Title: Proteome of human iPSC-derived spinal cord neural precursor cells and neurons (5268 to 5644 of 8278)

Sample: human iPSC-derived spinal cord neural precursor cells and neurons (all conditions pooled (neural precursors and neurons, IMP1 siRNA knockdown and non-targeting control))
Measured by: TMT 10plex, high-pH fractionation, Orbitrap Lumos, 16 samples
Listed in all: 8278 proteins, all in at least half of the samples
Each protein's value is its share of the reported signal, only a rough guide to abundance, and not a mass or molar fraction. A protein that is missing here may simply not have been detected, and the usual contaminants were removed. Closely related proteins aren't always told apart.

MRPS17: 32 ppm; ZKSCAN8: 32 ppm; NDNF: 32 ppm; SAMD1: 32 ppm; CCDC186: 32 ppm; FGD1: 32 ppm; SMG5: 32 ppm; SOWAHC: 32 ppm; CDC34: 32 ppm; SS18: 32 ppm; GNL3L: 32 ppm; BAG3: 32 ppm; TBC1D10A: 32 ppm; UBE3B: 32 ppm; MGME1: 32 ppm; SH2B1: 32 ppm; YAP1: 32 ppm; SZRD1: 32 ppm; HSD17B8: 32 ppm; PLEKHA8: 32 ppm; CHKA: 32 ppm; GMEB1: 32 ppm; IFT52: 32 ppm; USP13: 32 ppm; SGPP1: 32 ppm; ULBP3: 32 ppm; TTC38: 32 ppm; COMMD6: 31 ppm; NHLRC3: 31 ppm.
TMEM259: 31 ppm; POLR3B: 31 ppm; CALCOCO2: 31 ppm; STEEP1: 31 ppm; PTN: 31 ppm; SPC24: 31 ppm; MRPS11: 31 ppm; ACADS: 31 ppm; NAB2: 31 ppm; CA14: 31 ppm; DUS3L: 31 ppm; ZNF362: 31 ppm; GTPBP10: 31 ppm; SUPT7L: 31 ppm; SLC25A29: 31 ppm; TTC9C: 31 ppm; CDK2AP1: 31 ppm; RAP2A: 31 ppm; TANK: 31 ppm; PRKX: 31 ppm; AFG2B: 31 ppm; USP22: 31 ppm; RABL2B: 31 ppm; OTULINL: 31 ppm; ELP6: 31 ppm; ITPRIP: 31 ppm; EXOSC5: 31 ppm; STARD3: 31 ppm; RAP2C: 31 ppm.
TRAPPC6B: 31 ppm; METTL17: 31 ppm; PPP1CC: 31 ppm; SS18L1: 31 ppm; MAP2K7: 31 ppm; MRPL23: 31 ppm; TRAPPC14: 31 ppm; WDCP: 31 ppm; GATAD1: 31 ppm; GUCY1B1: 31 ppm; DIRAS1: 31 ppm; TYMS: 31 ppm; BRPF3: 31 ppm; MED20: 31 ppm; CC2D1B: 31 ppm; RNF220: 31 ppm; CHCHD5: 31 ppm; HEATR6: 31 ppm; HAX1: 31 ppm; PEX3: 31 ppm; BLTP3A: 31 ppm; ANGEL2: 31 ppm; DNAJC12: 31 ppm; TNRC6C: 31 ppm; GNPNAT1: 31 ppm; UPP1: 31 ppm; NEXN: 31 ppm; VANGL1: 30 ppm; ATP8A2: 30 ppm.
AUTS2: 30 ppm; KLHL25: 30 ppm; HDAC3: 30 ppm; TRMT2A: 30 ppm; BBS7: 30 ppm; APBB1: 30 ppm; KCNN3: 30 ppm; NTHL1: 30 ppm; NSG2: 30 ppm; SLC35F6: 30 ppm; SURF1: 30 ppm; L1RE1: 30 ppm; NAV3: 30 ppm; KGD4: 30 ppm; ZNF281: 30 ppm; RABL2A: 30 ppm; LHPP: 30 ppm; LZTS1: 30 ppm; RBMS1: 30 ppm; C19orf47: 30 ppm; DLL3: 30 ppm; SEMA7A: 30 ppm; MT-ND1: 30 ppm; SCLT1: 30 ppm; SFRP2: 30 ppm; CLK3: 30 ppm; ZNF740: 30 ppm; UNG: 30 ppm; PNMA8A: 30 ppm.
PKIA: 30 ppm; MTCL1: 30 ppm; ZFYVE19: 30 ppm; MUL1: 30 ppm; BCL11A: 30 ppm; IMPACT: 30 ppm; EMC6: 30 ppm; RACGAP1: 30 ppm; BUD23: 30 ppm; USP4: 30 ppm; ASIC1: 30 ppm; CXXC5: 30 ppm; RALGAPA2: 30 ppm; WRAP53: 30 ppm; DENND4C: 30 ppm; NUDT16: 30 ppm; UBE2D1: 30 ppm; MYO1E: 30 ppm; ZBTB40: 30 ppm; AGTRAP: 30 ppm; NFKB1: 30 ppm; TIMMDC1: 30 ppm; LPP: 30 ppm; RTN4RL2: 30 ppm; NAA30: 30 ppm; CHCHD2: 29 ppm; FBXL2: 29 ppm; ATP5F1EP2: 29 ppm; MRPL10: 29 ppm.
ARHGAP23: 29 ppm; HOOK2: 29 ppm; OSTC: 29 ppm; SDHC: 29 ppm; CEP350: 29 ppm; INTS15: 29 ppm; GPC3: 29 ppm; EFCAB7: 29 ppm; BLOC1S2: 29 ppm; FAH: 29 ppm; NEURL4: 29 ppm; LRCH1: 29 ppm; FARP2: 29 ppm; TPBG: 29 ppm; MEMO1: 29 ppm; ARHGAP39: 29 ppm; ZFP62: 29 ppm; TMUB1: 29 ppm; FTL: 29 ppm; PDZD4: 29 ppm; GAB2: 29 ppm; TMEM167A: 29 ppm; MAX: 29 ppm; DIMT1: 29 ppm; ZDHHC5: 29 ppm; FAS: 29 ppm; ALAD: 29 ppm; SCARF2: 29 ppm; AVEN: 29 ppm.
MINDY3: 29 ppm; RBM4B: 29 ppm; ADAP1: 29 ppm; ZNF652: 29 ppm; EDNRB: 29 ppm; NFIA: 29 ppm; CERS2: 29 ppm; B4GALNT4: 29 ppm; PPP1R16A: 29 ppm; FBXW9: 29 ppm; NPAS3: 29 ppm; KMT5B: 29 ppm; ABHD11: 29 ppm; CANT1: 29 ppm; CERS5: 29 ppm; PACSIN3: 29 ppm; SVIP: 29 ppm; MLLT11: 29 ppm; LMBRD2: 29 ppm; SLC22A23: 29 ppm; UBE2F: 29 ppm; C12orf57: 29 ppm; PIPOX: 29 ppm; SPAG1: 29 ppm; ISCA2: 29 ppm; CASKIN2: 29 ppm; LYSMD1: 29 ppm; ARFRP1: 29 ppm; TFB1M: 29 ppm.
TPRKB: 29 ppm; TSPAN3: 29 ppm; POMGNT1: 29 ppm; ATP7A: 29 ppm; GRIA4: 29 ppm; RPS6KB1: 29 ppm; SLC1A5: 28 ppm; CSNK1D: 28 ppm; FNTB: 28 ppm; TMT1A: 28 ppm; RIOK3: 28 ppm; REEP6: 28 ppm; GNG7: 28 ppm; GOSR1: 28 ppm; RAB34: 28 ppm; ZDBF2: 28 ppm; RSL24D1: 28 ppm; CREB1: 28 ppm; SLC39A14: 28 ppm; RTN4R: 28 ppm; CMC2: 28 ppm; LSM5: 28 ppm; SUPT20H: 28 ppm; TARS3: 28 ppm; BICRA: 28 ppm; ZSWIM8: 28 ppm; SNIP1: 28 ppm; PLPP3: 28 ppm; TCF12: 28 ppm.
FDX1: 28 ppm; FMC1: 28 ppm; TAF10: 28 ppm; TMEM131: 28 ppm; SDK1: 28 ppm; ZC3H6: 28 ppm; PDE6D: 28 ppm; POU3F2: 28 ppm; CBLB: 28 ppm; SNX7: 28 ppm; HELLS: 28 ppm; BBS4: 28 ppm; TLE4: 28 ppm; SPOCK1: 28 ppm; PNPO: 28 ppm; KLHL42: 28 ppm; XPO6: 28 ppm; LYRM7: 28 ppm; VPS13D: 28 ppm; PCDH10: 28 ppm; SRA1: 28 ppm; CALB1: 28 ppm; ISG20L2: 28 ppm; TNFRSF10B: 28 ppm; ZNRF2: 28 ppm; MTM1: 28 ppm; FXN: 28 ppm; ENTPD5: 28 ppm; MAD2L2: 28 ppm.
HAUS5: 28 ppm; TRMT61B: 28 ppm; PGGT1B: 28 ppm; MON1B: 28 ppm; RNASET2: 28 ppm; MAGI3: 28 ppm; ACY1: 28 ppm; FAM76A: 28 ppm; ABCA5: 28 ppm; MTSS2: 28 ppm; SIRT6: 28 ppm; MRPL32: 28 ppm; PXK: 28 ppm; CEP78: 28 ppm; FAM117B: 28 ppm; HOXB4: 28 ppm; HYCC1: 28 ppm; SERF2: 28 ppm; KAT14: 27 ppm; EML2: 27 ppm; CDKN2AIPNL: 27 ppm; KBTBD7: 27 ppm; NDN: 27 ppm; SLC25A17: 27 ppm; TMEM181: 27 ppm; CEP131: 27 ppm; TRAPPC2L: 27 ppm; PARD6B: 27 ppm; FLCN: 27 ppm.
JAGN1: 27 ppm; UTP3: 27 ppm; RFTN2: 27 ppm; SLC25A15: 27 ppm; NXT1: 27 ppm; GMPPA: 27 ppm; ANTXR1: 27 ppm; DGKE: 27 ppm; NIP7: 27 ppm; RNASEH2B: 27 ppm; SEPSECS: 27 ppm; GTF2H3: 27 ppm; TRAF3IP1: 27 ppm; SH3PXD2A: 27 ppm; TMBIM6: 27 ppm; DGKB: 27 ppm; XIAP: 27 ppm; DMWD: 27 ppm; PLXNB3: 27 ppm; DNMBP: 27 ppm; ABHD17B: 27 ppm; DCUN1D4: 27 ppm; HCN4: 27 ppm; RC3H2: 27 ppm; SIKE1: 27 ppm; KDM6A: 27 ppm; FBXO30: 27 ppm; STK25: 27 ppm; LIMK1: 27 ppm.
PPP2R5A: 27 ppm; MAP9: 27 ppm; FRRS1L: 27 ppm; SPOUT1: 27 ppm; UBTD2: 27 ppm; TMA16: 27 ppm; NOPCHAP1: 27 ppm; THAP12: 27 ppm; ASCC2: 27 ppm; MRAS: 27 ppm; OTUD4: 27 ppm; TANGO6: 27 ppm; SLC25A14: 27 ppm; DTNBP1: 27 ppm; TMEM106B: 27 ppm; RGS3: 27 ppm; SLC30A5: 27 ppm; RIPK1: 27 ppm; RGMB: 27 ppm; LSM3: 27 ppm; CXorf38: 27 ppm; USP16: 27 ppm; XPA: 27 ppm; TMCO3: 27 ppm; UBP1: 26 ppm; ATP5MF: 26 ppm; LGALS3: 26 ppm; CPNE4: 26 ppm; RAB3B: 26 ppm.
CTH: 26 ppm; CD36: 26 ppm; SFT2D3: 26 ppm; TSEN34: 26 ppm; DNPH1: 26 ppm; ATP6V0A2: 26 ppm; COQ3: 26 ppm; COMMD8: 26 ppm; ATP11C: 26 ppm; KAT2B: 26 ppm; RPUSD4: 26 ppm; MT-ND2: 26 ppm; CPXM1: 26 ppm; ARSK: 26 ppm; ZNF446: 26 ppm; SLC12A6: 26 ppm; MAPKAPK5: 26 ppm; SYT4: 26 ppm; SNTB2: 26 ppm; TTC39C: 26 ppm; PPP1R3F: 26 ppm; TENM1: 26 ppm; ACAD10: 26 ppm; TNRC18: 26 ppm; ADNP2: 26 ppm; ARSD: 26 ppm; ARHGAP33: 26 ppm; ACTR3B: 26 ppm; PCBP3: 26 ppm.